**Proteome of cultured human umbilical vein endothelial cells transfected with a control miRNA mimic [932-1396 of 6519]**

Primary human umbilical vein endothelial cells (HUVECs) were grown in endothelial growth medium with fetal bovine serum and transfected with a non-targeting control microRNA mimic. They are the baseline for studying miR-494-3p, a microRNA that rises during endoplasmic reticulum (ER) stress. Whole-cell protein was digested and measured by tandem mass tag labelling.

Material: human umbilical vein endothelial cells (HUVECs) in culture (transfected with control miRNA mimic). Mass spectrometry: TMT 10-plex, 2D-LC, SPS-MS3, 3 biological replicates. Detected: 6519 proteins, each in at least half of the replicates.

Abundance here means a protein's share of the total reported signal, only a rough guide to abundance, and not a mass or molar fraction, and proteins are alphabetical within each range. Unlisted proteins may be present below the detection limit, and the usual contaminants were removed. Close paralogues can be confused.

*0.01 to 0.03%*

ACACA
ACAD9
ACOX1
ACP1
ACSL3
ACTR1A
ADAM9
ADAR
ADNP
ADSL
AFG3L2
AGPS
AHSA1
AIMP2
AK3
ALDH1B1
ALYREF
ANGPTL4
ANKFY1
ANP32A
ANP32B
ANP32E
ANXA11
ANXA7
AP1M1
AP2A2
AP3D1
AP3S1
APRT
ARF5
ARHGAP17
ARHGEF1
ARL1
ARL3
ARMT1
ARPC1A
ASMTL
ATP1B3
ATP6V0D1
ATP6V1B2
ATXN2L
BCAT2
BCLAF1
BLVRA
BPNT2
BSG
BZW2
C3
CAB39
CAPNS1
CARHSP1
CARM1
CASP3
CAT
CBR1
CBX5
CCAR1
CCDC124
CCDC47
CD109
CD93
CDK5RAP3
CFAP100
CFL2
CHCHD3
CIAPIN1
CISD1
CLDN11
CNN3
CNP
COL12A1
COL4A2
COPE
COPS3
COPS5
COPS6
CORO1B
CPNE1
CPNE3
CPT1A
CRKL
CRTAP
CSK
CSNK2A2
CSTB
CTNNBL1
CTPS1
CTSC
CUL3
CUL5
CYFIP1
CZIB
DAB2
DCTN4
DDX18
DDX23
DDX42
DEK
DHX29
DKC1
DLAT
DLST
DNAJA2
DNAJC7
DNAJC8
DOCK4
DOCK9
DPP9
DRG1
DRG2
DUT
DYNLL1
EBNA1BP2
EDIL3
EEF1E1
EFHD2
EIF2AK2
EIF2S3
EIF4E
EIF6
ELAVL1
EMC1
EPB41L2
EPHX1
ETFA
EWSR1
EXOC4
EXOC5
EXOC7
F11R
FAM107B
FAM114A1
FAM120A
FAM162A
FAM98A
FDXR
FHOD1
FKBP1A
FKBP5
FKBP9
FLOT2
FNDC3B
FSTL1
FTL
FTSJ3
FUBP3
G3BP2
GALNT1
GALNT2
GALNT7
GATD3
GCLM
GDF15
GEMIN5
GET3
GFM1
GGH
GIMAP4
GLB1
GLRX5
GLS
GLUD1
GNB2
GNL3
GNPDA1
GOLGA4
GOLGB1
GRN
GRPEL1
GSR
HACD3
HADH
HCFC1
HCLS1
HEBP1
HEBP2
HECTD1
HGS
HIBCH
HIP1R
HM13
HMGA2
HNRNPC
HNRNPH1
HOOK3
IARS2
ICAM1
IDH3A
IGF2R
IGFBP7
IPO4
ISG15
IST1
ITPR2
ITPR3
JPT2
KCTD12
KHDRBS1
KPNA2
KPNA4
LBR
LGALS3
LIMS1
LOXL2
LRRC47
LRRFIP1
LSM6
LUZP1
LYAR
LYPLA2
M6PR
MAPK3
MARCKSL1
MBOAT7
MCM2
MCM4
MCM6
MCM7
ME2
MGST1
MIA3
MPST
MRPS22
MRTO4
MTREX
MX1
MYDGF
NANS
NAPG
NAT10
NAXE
NCBP1
NCEH1
NCSTN
NDUFA10
NDUFA8
NDUFA9
NDUFAB1
NDUFS2
NIFK
NLN
NMT1
NOP2
NPLOC4
NRCAM
NRP1
NT5E
NUDCD1
NUP133
NUP155
NUP54
NUP98
OAT
OGDH
OPA1
OPTN
OSBP
OSTF1
OXCT1
PABPC4
PACSIN2
PALLD
PAPSS1
PAWR
PCNP
PCYOX1
PDHB
PDS5A
PFAS
PFDN2
PGM1
PGM2L1
PGRMC1
PIK3C2A
PIR
PLBD2
PLCG1
PMPCA
PMPCB
PNN
POFUT1
POLR2B
PON2
PPA2
PPAT
PPFIBP1
PPIL1
PPM1F
PPM1G
PPME1
PPP1CA
PPP1R7
PPP2R2A
PRCP
PRKAR2A
PROCR
PRPF3
PRPF40A
PRPF6
PSIP1
PSMB3
PSMB4
PSMB5
PSMB6
PSMD10
PSMD4
PSMD5
PTK2
PTPA
PTPN1
PTPN11
PTPN12
PUM3
PXN
PYGL
QKI
RAB14
RAB18
RAB2A
RAB6A
RAC2
RBM12
RBM14
RBM25
RBM28
RCC1
RCN2
RCN3
RER1
RHEB
RIC8A
RIGI
RP2
RPA1
RPL19
RPL22
RPL29
RPL32
RPL37
RPL37A
RPS23
RRP1
SACM1L
SAR1A
SCCPDH
SCFD1
SDF4
SDHB
SEC16A
SEC22B
SEC23IP
SEPTIN11
SEPTIN9
SERPINB1
SGTA
SH3BGRL3
SH3GLB1
SH3KBP1
SKIC3
SKIC8
SKP1
SLC16A3
SLC1A5
SLC25A13
SLC25A24
SLC25A6
SLIRP
SLK
SMARCA5
SMC1A
SMC2
SMC4
SMS
SMU1
SNCG
SNRPD2
SNRPD3
SNTB2
SNX1
SNX12
SNX2
SOD2
SON
SP100
SPAG9
SPCS2
SPECC1L
SQSTM1
SRM
SRPRB
SRSF3
SRSF6
SRSF7
SSBP1
STAB1
STAU1
STOML2
STXBP1
SUCLA2
SUCLG2
SULT1B1
SUN2
SUPT5H
SVIL
SYNPO
TAF15
TARDBP
TBC1D4
TBCD
TCOF1
TES
TFAM
TFG
TIGAR
TIPRL
TM9SF3
TMED2
TMED9
TMEM43
TNKS1BP1
TOMM40
TOP2B
TOR1AIP1
TP53BP1
TP53I3
TRA2B
TRIP10
TRMT10C
TSN
TTLL12
TUBB4B
TWF1
TXLNA
TXNDC12
TXNL1
UACA
UAP1L1
UBA3
UBE2H
UBE2K
UBE2M
UBE2N
UBXN1
UCHL3
UFC1
UFL1
UNC45A
UROD
USP15
USP47
USP9X
VBP1
VPS26A
VPS4B
WASHC4
WASHC5
XPO5
XRN2
YBX3
YIPF5
YKT6
YLPM1
ZC3H15
ZMPSTE24
ZNF185